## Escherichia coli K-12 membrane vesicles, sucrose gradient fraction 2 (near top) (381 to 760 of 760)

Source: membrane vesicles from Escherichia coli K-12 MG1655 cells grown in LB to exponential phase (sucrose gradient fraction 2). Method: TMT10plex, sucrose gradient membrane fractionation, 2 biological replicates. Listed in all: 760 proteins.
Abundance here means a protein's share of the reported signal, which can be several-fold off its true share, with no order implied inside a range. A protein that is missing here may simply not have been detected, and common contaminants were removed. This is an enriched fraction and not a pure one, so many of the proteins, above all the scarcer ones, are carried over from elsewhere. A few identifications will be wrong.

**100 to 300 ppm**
Anti-bacteriophage protein A (abpA); Cation/acetate symporter ActP (actP); Adenine permease AdeP (adeP); D-allose import ATP-binding protein AlsA (alsA); N-acetylmuramoyl-L-alanine amidase AmiA (amiA); N-acetylmuramoyl-L-alanine amidase AmiC (amiC); D-alanyl-D-alanine-carboxypeptidase/endopeptidase AmpH (ampH); L-asparagine permease (ansP); Chorismate synthase (aroC); Arginine ABC transporter permease protein ArtM (artM); Oxygen-dependent choline dehydrogenase (betA); High-affinity choline transport protein (betT); Bifunctional ligase/repressor BirA (birA); Sodium-potassium/proton antiporter ChaA (chaA); PTS system N,N'-diacetylchitobiose-specific EIIC component (chbC); Cardiolipin synthase B (clsB); Cardiolipin synthase C (clsC); Catabolite repressor/activator (cra); Sensor protein CreC (creC); Stationary phase-inducible protein CsiE (csiE); K(+)/H(+) antiporter NhaP2 (cvrA); Cysteine synthase A (cysK); Sulfate adenylyltransferase subunit 1 (cysN); Dual-action ribosomal maturation protein DarP (darP).
Purine nucleoside phosphorylase DeoD-type (deoD); ATP-dependent DNA helicase DinG (dinG); Probable serine transporter (dlsT); Anaerobic dimethyl sulfoxide reductase chain B (dmsB); Dipeptide transport system permease protein DppB (dppB); Dipeptide and tripeptide permease B (dtpB); tRNA-dihydrouridine(20/20a) synthase (dusA); Multidrug resistance protein D (emrD); Probable GTP-binding protein EngB (engB); 3-oxoacyl-[acyl-carrier-protein] synthase 2 (fabF); HTH-type transcriptional repressor FabR (fabR); Fe(3+) dicitrate transport system permease protein FecD (fecD); Ferric enterobactin transport ATP-binding protein FepC (fepC); Type 1 fimbriae regulatory protein FimB (fimB); Flagellum-specific ATP synthase (fliI); GTP cyclohydrolase 1 (folE); Fumarate reductase subunit D (frdD); Probable galactarate/D-glucarate transporter GarP (garP); Glycine cleavage system transcriptional activator (gcvA); Glycine dehydrogenase (decarboxylating) (gcvP); Glycogen phosphorylase (glgP); Bifunctional protein GlmU (glmU); Citrate synthase (gltA); High-affinity gluconate transporter (gntP).
Glutathione transport system permease protein GsiC (gsiC); Bifunctional glutathionylspermidine synthetase/amidase (gss); Histidine biosynthesis bifunctional protein HisB (hisB); ATP phosphoribosyltransferase (hisG); DNA polymerase III subunit delta (holA); Probable Ni/Fe-hydrogenase 2 b-type cytochrome subunit (hybB); Integration host factor subunit beta (ihfB); Acetolactate synthase isozyme 3 small subunit (ilvH); Putative transposase InsL for insertion sequence element IS186A (insL1); Prophage integrase IntA (intA); HTH-type transcriptional regulator IscR (iscR); Voltage-gated potassium channel Kch (kch); HTH-type transcriptional regulator KdgR (kdgR); Glutathione-regulated potassium-efflux system protein KefB (kefB); High-affinity branched-chain amino acid transport ATP-binding protein LivF (livF); L-lactate permease (lldP); UDP-3-O-(3-hydroxymyristoyl)glucosamine N-acyltransferase (lpxD); Lysine exporter LysO (lysO); Lysine-specific permease LysP (lysP); PTS system mannose-specific EIIC component (manY); Glucans biosynthesis protein C (mdoC); 1,4-dihydroxy-2-naphthoyl-CoA synthase (menB); Methionine synthase (metH); Divalent metal cation transporter MntH (mntH).
Type IV methyl-directed restriction enzyme EcoKMrr (mrr); UDP-N-acetylglucosamine 1-carboxyvinyltransferase (murA); Cytochrome c-type protein NapC (napC); Respiratory nitrate reductase 1 gamma chain (narI); Nitrate/nitrite sensor protein NarQ (narQ); Bacteriophage adsorption protein B (nfrB); Nickel transport system permease protein NikB (nikB); Anaerobic ribonucleoside-triphosphate reductase (nrdD); NADH-quinone oxidoreductase subunit N (nuoN); Nucleoside permease NupG (nupG); DNA-binding transcriptional dual regulator OxyR (oxyR); Sodium/pantothenate symporter (panF); Phenylalanine-specific permease (pheP); Phosphate acyltransferase (plsX); Intermembrane transport protein PqiA (pqiA); Peptidyl-tRNA hydrolase (pth); Formyltetrahydrofolate deformylase (purU); Replication-associated recombination protein A (rarA); Recombination-associated protein RdgC (rdgC); RecBCD enzyme subunit RecD (recD); DNA replication and repair protein RecF (recF); Single-stranded-DNA-specific exonuclease RecJ (recJ); L-rhamnonate dehydratase (rhmD); 23S rRNA (guanosine-2'-O-)-methyltransferase RlmB (rlmB).
Ribosomal RNA large subunit methyltransferase G (rlmG); Ribosomal RNA large subunit methyltransferase M (rlmM); Ribosomal large subunit pseudouridine synthase D (rluD); Ribonuclease I (rna); Ribonuclease G (rng); mRNA endoribonuclease toxin LS (rnlA); Ribosomal RNA small subunit methyltransferase A (rsmA); Ribosomal RNA small subunit methyltransferase B (rsmB); Ribosomal RNA small subunit methyltransferase G (rsmG); Ribosomal RNA small subunit methyltransferase H (rsmH); Ribosomal small subunit pseudouridine synthase A (rsuA); Peptide antibiotic transporter SbmA (sbmA); Shikimate transporter (shiA); Nucleoid occlusion factor SlmA (slmA); Single-stranded DNA-binding protein (ssb); L-threonine 3-dehydrogenase (tdh); Low affinity tryptophan permease (tnaB); DNA topoisomerase 3 (topB); Protein TsgA (tsgA); Tyrosine-specific transport system (tyrP); 3-octaprenyl-4-hydroxybenzoate carboxy-lyase (ubiD); 3-demethoxyubiquinol 3-hydroxylase (ubiF); Uridine phosphorylase (udp); UvrABC system protein C (uvrC).
DNA helicase II (uvrD); Regulatory protein ViaA (viaA); Lipopolysaccharide 1,6-galactosyltransferase (waaB); Tyrosine recombinase XerC (xerC); Putative L,D-transpeptidase YafK (yafK); Inner membrane protein YbbJ (ybbJ); Putative RNA-binding protein YbcJ (ybcJ); Moderate conductance mechanosensitive channel YbiO (ybiO); Uncharacterized protein YbjD (ybjD); Inner membrane protein YbjJ (ybjJ); Inner membrane transporter YcaM (ycaM); Probable L,D-transpeptidase YcbB (ycbB); Uncharacterized protein YcbJ (ycbJ); Acyl-CoA thioester hydrolase YciA (yciA); Inner membrane-spanning protein YciB (yciB); Uncharacterized protein YciH (yciH); Inner membrane protein YecN (yecN); Probable transporter YedE (yedE); Inner membrane protein YeeA (yeeA); Uncharacterized chaperone protein YegD (yegD); Uncharacterized lipoprotein YehR (yehR); Inner membrane ABC transporter permease protein YejB (yejB); Probable membrane transporter protein YfcA (yfcA); Inner membrane protein YfdC (yfdC).
Probable HTH-type transcriptional regulator YhaJ (yhaJ); Putative esterase YheT (yheT); Inner membrane protein YhiM (yhiM); Inner membrane protein YhjD (yhjD); Endoribonuclease YicC (yicC); Uncharacterized protein YicN (yicN); Uncharacterized transcriptional regulator YjhU (yjhU); Toxin YjjJ (yjjJ); Uncharacterized protein YjjU (yjjU); Uncharacterized electron transport protein YkgF (ykgF); Inner membrane protein YlaC (ylaC); Uncharacterized protein YmfE (ymfE); Uncharacterized protein YnbB (ynbB); Probable dimethyl sulfoxide reductase chain YnfF (ynfF); UPF0053 inner membrane protein YoaE (yoaE); Uncharacterized protein YqeB (yqeB); HTH-type transcriptional regulator YqhC (yqhC); Uncharacterized protein YqjK (yqjK); Putative NAD(P)-binding protein YraR (yraR).

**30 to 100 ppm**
Leucyl/phenylalanyl-tRNA--protein transferase (aat); Anti-bacteriophage protein B (abpB); Arginine/agmatine antiporter (adiC); Glutamate-pyruvate aminotransferase AlaC (alaC); N-acetylmuramoyl-L-alanine amidase AmiB (amiB); AMP nucleosidase (amn); Cytochrome bd-II ubiquinol oxidase subunit 1 (appC); HTH-type transcriptional regulator AppY (appY); Arabinose operon regulatory protein (araC); Arabinose-proton symporter (araE); L-arabinose transport system permease protein AraH (araH); Putative transporter AraJ (araJ); Amino-acid acetyltransferase (argA); Arginine repressor (argR); Undecaprenyl-phosphate 4-deoxy-4-formamido-L-arabinose transferase (arnC); Arsenical pump membrane protein (arsB); Aspartate-semialdehyde dehydrogenase (asd); ATP synthase protein I (atpI); Carbonic anhydrase 2 (can); Cytochrome c biogenesis ATP-binding export protein CcmA (ccmA); Heme exporter protein C (ccmC); Carbohydrate diacid regulator (cdaR).
tRNA 5-carboxymethoxyuridine methyltransferase (cmoM); Prophage repressor CohE (cohE); Cation efflux system protein CusA (cusA); D-serine/D-alanine/glycine transporter (cycA); Protoheme IX farnesyltransferase (cyoE); Sulfate/thiosulfate import ATP-binding protein CysA (cysA); Sulfate transport system permease protein CysW (cysW); ATP-dependent RNA helicase DbpA (dbpA); DNA-cytosine methyltransferase (dcm); Iron uptake system component EfeO (efeO); Enterobactin exporter EntS (entS); L-lysine 2,3-aminomutase (epmB); DNA-binding transcriptional activator EvgA (evgA); Hexuronate transporter (exuT); Bifunctional protein FolD (folD); Fosmidomycin resistance protein (fsr); Transcriptional regulator GadE (gadE); NADP-specific glutamate dehydrogenase (gdhA); Glucose-1-phosphate adenylyltransferase (glgC); Glutamate/aspartate import permease protein GltK (gltK); Glutamyl-Q tRNA(Asp) synthetase (gluQ); Transcription elongation factor GreB (greB).
Probable 3-phenylpropionic acid transporter (hcaT); Hydroxylamine reductase (hcp); Delta-aminolevulinic acid dehydratase (hemB); ATP-dependent RNA helicase HrpB (hrpB); Heat shock protein 15 (hslR); Branched-chain-amino-acid aminotransferase (ilvE); Transposase InsG for insertion sequence element IS4 (insG); Prophage integrase IntF (intF); Ditrans,polycis-undecaprenyl-diphosphate synthase ((2E,6E)-farnesyl-diphosphate specific) (ispU); Catalase HPII (katE); Glutathione-regulated potassium-efflux system ancillary protein KefF (kefF); Leucine efflux protein (leuE); LexA repressor (lexA); Probable HTH-type transcriptional regulator LgoR (lgoR); Cell death peptidase (lit); Lipid A biosynthesis palmitoleoyltransferase (lpxP); UPF0056 inner membrane protein MarC (marC); Macrodomain Ter protein (matP); Membrane-bound lytic murein transglycosylase F (mltF); Cyclic pyranopterin monophosphate synthase (moaC); DNA-binding transcriptional dual regulator ModE (modE); Protein-methionine-sulfoxide reductase heme-binding subunit MsrQ (msrQ).
Mannitol-1-phosphate 5-dehydrogenase (mtlD); G/U mismatch-specific DNA glycosylase (mug); Formamidopyrimidine-DNA glycosylase (mutM); Sialic acid transporter NanX (nanX); 2,7-anhydro-N-acetylneuraminate hydratase (nanY); Ferredoxin-type protein NapG (napG); Respiratory nitrate reductase 2 beta chain (narY); Endonuclease 4 (nfo); Nickel import ATP-binding protein NikE (nikE); Transcriptional repressor NrdR (nrdR); Protein NrfC (nrfC); NAD-capped RNA hydrolase NudC (nudC); Uncharacterized Nudix hydrolase NudL (nudL); Transcriptional repressor PaaX (paaX); Peptidyl-lysine N-acetyltransferase PatZ (patZ); Penicillin-binding protein 1C (pbpC); Cyclic di-GMP phosphodiesterase PdeR (pdeR); Probable glycerol-3-phosphate acyltransferase (plsY); Nicotinamide riboside transporter PnuC (pnuC); Phosphate transport system permease protein PstC (pstC); Pseudouridine-5'-phosphate glycosidase (psuG); Multiphosphoryl transfer protein 2 (ptsA).
Aspartate carbamoyltransferase catalytic subunit (pyrB); Quinone oxidoreductase 1 (qorA); Ribosomal RNA dihydrouridine synthase (rdsA); RecBCD enzyme subunit RecC (recC); ATP-dependent DNA helicase RecG (recG); Protein RecT (recT); mRNA interferase toxin RelE (relE); Ribosomal protein bS6--L-glutamate ligase (rimK); RNA polymerase sigma factor RpoH (rpoH); Ribosomal RNA small subunit methyltransferase D (rsmD); Regulator of RpoS (rssB); Ion-translocating oxidoreductase complex subunit D (rsxD); Holliday junction branch migration complex subunit RuvA (ruvA); Crossover junction endodeoxyribonuclease RuvC (ruvC); L-seryl-tRNA(Sec) selenium transferase (selA); Putative permease IIC component (sgcC); Superinfection exclusion protein B (sieB); Probable DNA endonuclease SmrA (smrA); Protein tas (tas); Hydroxymethylpyrimidine/phosphomethylpyrimidine kinase (thiD); tRNA(Ile)-lysidine synthase (tilS); tRNA (guanine-N(7)-)-methyltransferase (trmB).
tRNA pseudouridine synthase A (truA); tRNA pseudouridine synthase B (truB); tRNA pseudouridine synthase D (truD); DNA replication terminus site-binding protein (tus); Ubiquinone biosynthesis accessory factor UbiJ (ubiJ); Signal transduction histidine-protein kinase/phosphatase UhpB (uhpB); HTH-type transcriptional regulator UlaR (ulaR); Putative O-antigen polymerase (wbbH); O-acetyltransferase WecH (wecH); Tyrosine recombinase XerD (xerD); Xylose transport system permease protein XylH (xylH); Putative glutamine amidotransferase YafJ (yafJ); Uncharacterized protein YbhM (ybhM); Uncharacterized protein YbhP (ybhP); Probable dehydratase YbiW (ybiW); Putative oxidoreductase YceM (yceM); Uncharacterized protein YcgB (ycgB); Inner membrane ABC transporter ATP-binding protein YddA (yddA); Anaerobic sulfatase-maturating enzyme homolog YdeM (ydeM); Inner membrane protein YdgK (ydgK); Putative transport protein YdiK (ydiK); Uncharacterized transporter YebQ (yebQ).
Inner membrane protein YeeR (yeeR); Putative nucleoside transporter YegT (yegT); Uncharacterized protein YehS (yehS); Glycine betaine uptake system ATP-binding protein YehX (yehX); Uncharacterized protein YeiB (yeiB); UPF0304 protein YfbU (yfbU); Uncharacterized MFS-type transporter YfcJ (yfcJ); Uncharacterized protein YffS (yffS); Protein YfgG (yfgG); Disulfide-bond oxidoreductase YghU (yghU); Quercetin 2,3-dioxygenase (yhhW); Putative membrane protein insertion efficiency factor (yidD); Uncharacterized protein YieE (yieE); Uncharacterized HTH-type transcriptional regulator YieP (yieP); Medium/long-chain acyl-CoA thioesterase YigI (yigI); 1-acylglycerol-3-phosphate O-acyltransferase YihG (yihG); Der GTPase-activating protein YihI (yihI); L-methionine/branched-chain amino acid exporter YjeH (yjeH); Uncharacterized HTH-type transcriptional regulator YjhI (yjhI); Uncharacterized protein YjiK (yjiK); Probable succinate transporter subunit YjjP (yjjP); Protein YmiA (ymiA).
Putative dimethyl sulfoxide reductase chain YnfE (ynfE); Inner membrane protein YnjF (ynjF).

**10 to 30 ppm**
Multidrug export protein AcrE (acrE); Putative oxidoreductase AegA (aegA); Ornithine carbamoyltransferase subunit I (argI); 6-phospho-beta-glucosidase BglA (bglA); Chemotaxis protein CheA (cheA); Excinuclease cho (cho); D-alanyl-D-alanine carboxypeptidase DacD (dacD); Deoxyguanosinetriphosphate triphosphohydrolase (dgt); Diguanylate cyclase DosC (dosC); Exodeoxyribonuclease 10 (exoX); Bacterial non-heme ferritin-like protein (ftnB); HTH-type transcriptional regulator GalR (galR); HTH-type transcriptional regulator GalS (galS); Glyoxylate/hydroxypyruvate reductase A (ghrA); Bifunctional glutamine synthetase adenylyltransferase/adenylyl-removing enzyme (glnE); Guanosine-5'-triphosphate,3'-diphosphate pyrophosphatase (gppA); Probable galactarate/D-glucarate transporter GudP (gudP); Serine/threonine-protein kinase toxin HipA (hipA); Transcriptional repressor IclR (iclR); Dihydroxy-acid dehydratase (ilvD); Arabinose 5-phosphate isomerase KdsD (kdsD); Nucleoside triphosphate pyrophosphohydrolase (mazG); Multidrug resistance protein MdtL (mdtL); Melibiose permease (melB); Probable S-methylmethionine permease (mmuP).
Adenine DNA glycosylase (mutY); Nitrate/nitrite response regulator protein NarP (narP); Transcriptional activator protein NhaR (nhaR); Bifunctional NAD(P)H-hydrate repair enzyme Nnr (nnr); Cyclic di-GMP phosphodiesterase PdeL (pdeL); Xaa-Pro aminopeptidase (pepP); Poly-beta-1,6-N-acetyl-D-glucosamine N-deacetylase (pgaB); HTH-type transcriptional regulator PgrR (pgrR); Putative pseudouridine transporter (psuT); Transcriptional regulatory protein QseB (qseB); 23S rRNA (guanine(745)-N(1))-methyltransferase (rlmA); Ribonuclease HI (rnhA); HTH-type transcriptional regulator RpiR (rpiR); Sugar efflux transporter B (setB); Glucitol operon repressor (srlR); Tryptophan biosynthesis protein TrpCF (trpC); Thiosulfate transporter TsuA (tsuA); Xylose operon regulatory protein (xylR); Uncharacterized N-acetyltransferase YafP (yafP); Inner membrane protein YbhL (ybhL); Uncharacterized protein YbiB (ybiB); Uncharacterized protein YcbX (ycbX); Uncharacterized inner membrane transporter YhbE (yhbE); Uncharacterized HTH-type transcriptional regulator YjiR (yjiR); Inner membrane protein YnjI (ynjI).
UPF0370 protein YpfN (ypfN).

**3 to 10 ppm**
CRISPR system Cascade subunit CasC (casC); tRNA-dihydrouridine(16) synthase (dusC); Formate dehydrogenase H (fdhF); Formate hydrogenlyase transcriptional activator FhlA (fhlA); Multidrug resistance protein MdtG (mdtG); Motility protein B (motB); RecBCD enzyme subunit RecB (recB); Uncharacterized oxidoreductase YeiQ (yeiQ); Uncharacterized MFS-type transporter YhhS (yhhS); Uncharacterized protein YjeJ (yjeJ).